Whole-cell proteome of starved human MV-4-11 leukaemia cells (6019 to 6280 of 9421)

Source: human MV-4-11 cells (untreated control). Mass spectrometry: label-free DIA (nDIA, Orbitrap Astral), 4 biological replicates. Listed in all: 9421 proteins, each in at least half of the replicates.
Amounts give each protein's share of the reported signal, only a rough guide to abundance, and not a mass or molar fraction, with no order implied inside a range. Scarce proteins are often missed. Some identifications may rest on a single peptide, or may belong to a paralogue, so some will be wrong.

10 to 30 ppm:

| gene | protein |
| --- | --- |
| ACD | Adrenocortical dysplasia protein homolog |
| ADAM15 | Disintegrin and metalloproteinase domain-containing protein 15 |
| ADARB1 | Double-stranded RNA-specific editase 1 |
| ADAT3 | Probable inactive tRNA-specific adenosine deaminase-like protein 3 |
| ADGRE2 | Adhesion G protein-coupled receptor E2 |
| AKAP11 | A-kinase anchor protein 11 |
| AKAP13 | A-kinase anchor protein 13 |
| ALDH1A3 | Retinaldehyde dehydrogenase 3 |
| ALG13 | UDP-N-acetylglucosamine transferase subunit ALG13 |
| ALKBH7 | Alpha-ketoglutarate-dependent dioxygenase alkB homolog 7, mitochondrial |
| AMBRA1 | Activating molecule in BECN1-regulated autophagy protein 1 |
| AMFR | E3 ubiquitin-protein ligase AMFR |
| AMPD3 | AMP deaminase 3 |
| ANAPC16 | Anaphase-promoting complex subunit 16 |
| ANKRD52 | Serine/threonine-protein phosphatase 6 regulatory ankyrin repeat subunit C |
| ANKRD54 | Ankyrin repeat domain-containing protein 54 |
| AP4B1 | AP-4 complex subunit beta-1 |
| AP5M1 | AP-5 complex subunit mu-1 |
| APBB1 | Amyloid beta precursor protein binding family B member 1 |
| APPL2 | DCC-interacting protein 13-beta |
| ARHGAP25 | Rho GTPase-activating protein 25 |
| ARHGAP27 | Rho GTPase-activating protein 27 |
| ARHGEF11 | Rho guanine nucleotide exchange factor 11 |
| ARID4A | AT-rich interactive domain-containing protein 4A |
| ARID4B | AT-rich interactive domain-containing protein 4B |
| ARK2N | Protein ARK2N |
| ATF6B | Cyclic AMP-dependent transcription factor ATF-6 beta |
| ATP13A3 | Polyamine-transporting ATPase 13A3 |
| ATP8B1 | Phospholipid-transporting ATPase IC |
| AURKAIP1 | Small ribosomal subunit protein mS38 |
| BANP | Protein BANP |
| BAZ2B | Bromodomain adjacent to zinc finger domain protein 2B |
| BCL2 | Apoptosis regulator Bcl-2 |
| BIN3 | Bridging integrator 3 |
| BOLA1 | BolA-like protein 1 |
| BRWD1 | Bromodomain and WD repeat-containing protein 1 |
| BSDC1 | BSD domain-containing protein 1 |
| BTBD2 | BTB/POZ domain-containing protein 2 |
| C14orf119 | Uncharacterized protein C14orf119 |
| C15orf39 | Uncharacterized protein C15orf39 |
| C18orf21 | UPF0711 protein C18orf21 |
| C19orf47 | Uncharacterized protein C19orf47 |
| C2orf76 | UPF0538 protein C2orf76 |
| C3orf38 | Uncharacterized protein C3orf38 |
| CABS1 | Calcium-binding and spermatid-specific protein 1 |
| CACTIN | Splicing factor Cactin |
| CASC3 | Protein CASC3 |
| CBS | Cystathionine beta-synthase |
| CCDC167 | Coiled-coil domain-containing protein 167 |
| CCDC88C | Protein Daple |
| CCNL1 | Cyclin-L1 |
| CCR2 | C-C chemokine receptor type 2 |
| CD38 | ADP-ribosyl cyclase/cyclic ADP-ribose hydrolase 1 |
| CDC42BPB | Serine/threonine-protein kinase MRCK beta |
| CDCA2 | Cell division cycle-associated protein 2 |
| CDK10 | Cyclin-dependent kinase 10 |
| CDKN2AIPNL | CDKN2AIP N-terminal-like protein |
| CEP128 | Centrosomal protein of 128 kDa |
| CEP135 | Centrosomal protein of 135 kDa |
| CHAC2 | Glutathione-specific gamma-glutamylcyclotransferase 2 |
| CHTF8 | Chromosome transmission fidelity protein 8 homolog |
| CIB1 | Calcium and integrin-binding protein 1 |
| CKAP2L | Cytoskeleton-associated protein 2-like |
| CLCN3 | H(+)/Cl(-) exchange transporter 3 |
| CLDND1 | Claudin domain-containing protein 1 |
| CMTR2 | Cap-specific mRNA (nucleoside-2'-O-)-methyltransferase 2 |
| COX18 | Cytochrome c oxidase assembly protein COX18, mitochondrial |
| CPXM2 | Inactive carboxypeptidase-like protein X2 |
| CRELD2 | Protein disulfide isomerase CRELD2 |
| CTIF | CBP80/20-dependent translation initiation factor |
| CWF19L2 | CWF19-like protein 2 |
| DDA1 | DET1- and DDB1-associated protein 1 |
| DENND4C | DENN domain-containing protein 4C |
| DIS3L | DIS3-like exonuclease 1 |
| DNAAF2 | Protein kintoun |
| DNAJC1 | DnaJ homolog subfamily C member 1 |
| DNAJC16 | DnaJ homolog subfamily C member 16 |
| DNM1 | Dynamin-1 |
| DPP8 | Dipeptidyl peptidase 8 |
| DROSHA | Ribonuclease 3 |
| DVL3 | Segment polarity protein dishevelled homolog DVL-3 |
| EAPP | E2F-associated phosphoprotein |
| EDRF1 | Erythroid differentiation-related factor 1 |
| EEF1AKMT4 | EEF1A lysine methyltransferase 4 |
| EEPD1 | Endonuclease/exonuclease/phosphatase family domain-containing protein 1 |
| ENGASE | Cytosolic endo-beta-N-acetylglucosaminidase |
| EXD2 | Exonuclease 3'-5' domain-containing protein 2 |
| F2RL3 | Proteinase-activated receptor 4 |
| FAM111A | Serine protease FAM111A |
| FAM120C | Constitutive coactivator of PPAR-gamma-like protein 2 |
| FAM200C | Protein FAM200C |
| FAM76B | Protein FAM76B |
| FAM83D | Protein FAM83D |
| FANCA | Fanconi anemia group A protein |
| FASTKD3 | FAST kinase domain-containing protein 3, mitochondrial |
| FBRS | Probable fibrosin-1 |
| FBXL19 | F-box/LRR-repeat protein 19 |
| FERRY3 | Ferry endosomal RAB5 effector complex subunit 3 |
| FIG4 | Polyphosphoinositide phosphatase |
| GCFC2 | Intron Large complex component GCFC2 |
| GPN3 | GPN-loop GTPase 3 |
| GPSM1 | G-protein-signaling modulator 1 |
| GSE1 | Genetic suppressor element 1 |
| GSTCD | Glutathione S-transferase C-terminal domain-containing protein |
| GTF2A1 | Transcription initiation factor IIA subunit 1 |
| GTSF1 | Gametocyte-specific factor 1 |
| GXYLT1 | Glucoside xylosyltransferase 1 |
| HIGD2A | HIG1 domain family member 2A, mitochondrial |
| HPS5 | BLOC-2 complex member HPS5 |
| HSPBAP1 | HSPB1-associated protein 1 |
| IFI27L2 | Interferon alpha-inducible protein 27-like protein 2 |
| ILRUN | Protein ILRUN |
| KAT14 | Cysteine-rich protein 2-binding protein |
| KAT6B | Histone acetyltransferase KAT6B |
| KBTBD4 | Kelch repeat and BTB domain-containing protein 4 |
| KCTD10 | BTB/POZ domain-containing adapter for CUL3-mediated RhoA degradation protein 3 |
| KDM6A | Lysine-specific demethylase 6A |
| KLHL11 | Kelch-like protein 11 |
| KRT2 | Keratin, type II cytoskeletal 2 epidermal |
| KSR1 | Kinase suppressor of Ras 1 |
| LIMS2 | LIM and senescent cell antigen-like-containing domain protein 2 |
| LIX1L | LIX1-like protein |
| LMCD1 | LIM and cysteine-rich domains protein 1 |
| LMO7 | LIM domain only protein 7 |
| LYRM2 | LYR motif-containing protein 2 |
| LZTR1 | Leucine-zipper-like transcriptional regulator 1 |
| MACROD1 | ADP-ribose glycohydrolase MACROD1 |
| MALSU1 | Mitochondrial assembly of ribosomal large subunit protein 1 |
| MAP3K3 | Mitogen-activated protein kinase kinase kinase 3 |
| MAPK7 | Mitogen-activated protein kinase 7 |
| MAPK9 | Mitogen-activated protein kinase 9 |
| MARVELD1 | MARVEL domain-containing protein 1 |
| MCOLN3 | Mucolipin-3 |
| ME3 | NADP-dependent malic enzyme, mitochondrial |
| METTL21A | Protein N-lysine methyltransferase METTL21A |
| MICAL2 | [F-actin]-monooxygenase MICAL2 |
| MKNK1 | MAP kinase-interacting serine/threonine-protein kinase 1 |
| MND1 | Meiotic nuclear division protein 1 homolog |
| MNT | Max-binding protein MNT |
| MOB3B | MOB kinase activator 3B |
| MTIF3 | Translation initiation factor IF-3, mitochondrial |
| MTRR | Methionine synthase reductase |
| MUTYH | Adenine DNA glycosylase |
| MYH1 | Myosin-1 |
| MYO1B | Unconventional myosin-Ib |
| NCOA3 | Nuclear receptor coactivator 3 |
| NDUFAF6 | NADH dehydrogenase (ubiquinone) complex I, assembly factor 6 |
| NEBL | Nebulette |
| NEDD4 | E3 ubiquitin-protein ligase NEDD4 |
| NFX1 | Transcriptional repressor NF-X1 |
| NOCT | Nocturnin |
| NSUN6 | tRNA (cytosine(72)-C(5))-methyltransferase NSUN6 |
| NUDT22 | Uridine diphosphate glucose pyrophosphatase NUDT22 |
| OBSL1 | Obscurin-like protein 1 |
| ODF2 | Outer dense fiber protein 2 |
| OSTM1 | Osteopetrosis-associated transmembrane protein 1 |
| P2RY8 | S-geranylgeranyl-glutathione receptor P2RY8 |
| PAPOLG | Poly(A) polymerase gamma |
| PASK | PAS domain-containing serine/threonine-protein kinase |
| PDHA2 | Pyruvate dehydrogenase E1 component subunit alpha, testis-specific form, mitochondrial |
| PDPK1 | 3-phosphoinositide-dependent protein kinase 1 |
| PITPNC1 | Cytoplasmic phosphatidylinositol transfer protein 1 |
| PKMYT1 | Membrane-associated tyrosine- and threonine-specific cdc2-inhibitory kinase |
| PLSCR1 | Phospholipid scramblase 1 |
| PLXNA1 | Plexin-A1 |
| PMS2P11 | Putative postmeiotic segregation increased 2-like protein 11 |
| POMK | Protein O-mannose kinase |
| PRKCE | Protein kinase C epsilon type |
| PRMT9 | Protein arginine N-methyltransferase 9 |
| PSEN1 | Presenilin-1 |
| PTCD2 | Pentatricopeptide repeat-containing protein 2, mitochondrial |
| QSOX2 | Sulfhydryl oxidase 2 |
| RAB20 | Ras-related protein Rab-20 |
| RAD51C | DNA repair protein RAD51 homolog 3 |
| RALGAPA1 | Ral GTPase-activating protein subunit alpha-1 |
| RAPGEF2 | Rap guanine nucleotide exchange factor 2 |
| RASAL2 | Ras GTPase-activating protein nGAP |
| RCCD1 | RCC1 domain-containing protein 1 |
| RCE1 | CAAX prenyl protease 2 |
| RFXAP | Regulatory factor X-associated protein |
| RHBDD2 | Rhomboid domain-containing protein 2 |
| RMDN2 | Regulator of microtubule dynamics protein 2 |
| RMI1 | RecQ-mediated genome instability protein 1 |
| SELENOS | Selenoprotein S |
| SEMA4A | Semaphorin-4A |
| SENP8 | Sentrin-specific protease 8 |
| SEPSECS | O-phosphoseryl-tRNA(Sec) selenium transferase |
| SERF2 | Small EDRK-rich factor 2 |
| SFT2D1 | Vesicle transport protein SFT2A |
| SGK3 | Serine/threonine-protein kinase Sgk3 |
| SH3BP2 | SH3 domain-binding protein 2 |
| SIRPB1 | Signal-regulatory protein beta-1 |
| SKA3 | Spindle and kinetochore-associated protein 3 |
| SLC19A1 | Reduced folate transporter |
| SLC20A2 | Sodium-dependent phosphate transporter 2 |
| SLC25A46 | Mitochondrial outer membrane protein SLC25A46 |
| SLC25A52 | Mitochondrial nicotinamide adenine dinucleotide transporter SLC25A52 |
| SLC26A6 | Solute carrier family 26 member 6 |
| SLC27A2 | Long-chain fatty acid transport protein 2 |
| SLC2A9 | Solute carrier family 2, facilitated glucose transporter member 9 |
| SLC52A2 | Solute carrier family 52, riboflavin transporter, member 2 |
| SLC5A6 | Sodium-dependent multivitamin transporter |
| SLC66A2 | Solute carrier family 66 member 2 |
| SLC7A2 | Cationic amino acid transporter 2 |
| SMG7 | Nonsense-mediated mRNA decay factor SMG7 |
| SNX14 | Sorting nexin-14 |
| SP110 | Sp110 nuclear body protein |
| SPATS2L | SPATS2-like protein |
| SPICE1 | Spindle and centriole-associated protein 1 |
| SPRYD3 | SPRY domain-containing protein 3 |
| ST3GAL1 | CMP-N-acetylneuraminate-beta-galactosamide-alpha-2,3-sialyltransferase 1 |
| STX10 | Syntaxin-10 |
| SUFU | Suppressor of fused homolog |
| SUV39H1 | Histone-lysine N-methyltransferase SUV39H1 |
| SYCE1 | Synaptonemal complex central element protein 1 |
| TAPBPL | Tapasin-related protein |
| TBC1D10A | TBC1 domain family member 10A |
| TBC1D20 | TBC1 domain family member 20 |
| TCF12 | Transcription factor 12 |
| TCF3 | Transcription factor E2-alpha |
| TDRKH | Tudor and KH domain-containing protein |
| TEFM | Transcription elongation factor, mitochondrial |
| TFAP4 | Transcription factor AP-4 |
| TGFBI | Transforming growth factor-beta-induced protein ig-h3 |
| TGIF1 | Homeobox protein TGIF1 |
| THEM4 | Acyl-coenzyme A thioesterase THEM4 |
| TIPIN | TIMELESS-interacting protein |
| TMEM101 | Transmembrane protein 101 |
| TMEM41B | Transmembrane protein 41B |
| TMEM50A | Transmembrane protein 50A |
| TREM1 | Triggering receptor expressed on myeloid cells 1 |
| TRERF1 | Transcriptional-regulating factor 1 |
| TRIM11 | E3 ubiquitin-protein ligase TRIM11 |
| TTC13 | Tetratricopeptide repeat protein 13 |
| TTC21B | Tetratricopeptide repeat protein 21B |
| TUBGCP6 | Gamma-tubulin complex component 6 |
| TUT4 | Terminal uridylyltransferase 4 |
| TWNK | Twinkle mtDNA helicase |
| TXNDC15 | Thioredoxin domain-containing protein 15 |
| UBE3B | Ubiquitin-protein ligase E3B |
| UEVLD | Ubiquitin-conjugating enzyme E2 variant 3 |
| UIMC1 | BRCA1-A complex subunit RAP80 |
| UNK | RING finger protein unkempt homolog |
| URGCP | Up-regulator of cell proliferation |
| USB1 | U6 snRNA phosphodiesterase 1 |
| VAV3 | Guanine nucleotide exchange factor VAV3 |
| VKORC1 | Vitamin K epoxide reductase complex subunit 1 |
| VMA12 | Vacuolar ATPase assembly protein VMA12 |
| VPS13B | Intermembrane lipid transfer protein VPS13B |
| WBP4 | WW domain-binding protein 4 |
| WDSUB1 | WD repeat, SAM and U-box domain-containing protein 1 |
| XYLB | Xylulose kinase |
| ZBTB40 | Zinc finger and BTB domain-containing protein 40 |
| ZCRB1 | Zinc finger CCHC-type and RNA-binding motif-containing protein 1 |
| ZFAND6 | AN1-type zinc finger protein 6 |
| ZFYVE16 | Zinc finger FYVE domain-containing protein 16 |
| ZHX2 | Zinc fingers and homeoboxes protein 2 |
| ZIM2 | Zinc finger imprinted 2 |
| ZNF22 | Zinc finger protein 22 |
| ZNF362 | Zinc finger protein 362 |
| ZNF644 | Zinc finger protein 644 |
| ZNF813 | Zinc finger protein 813 |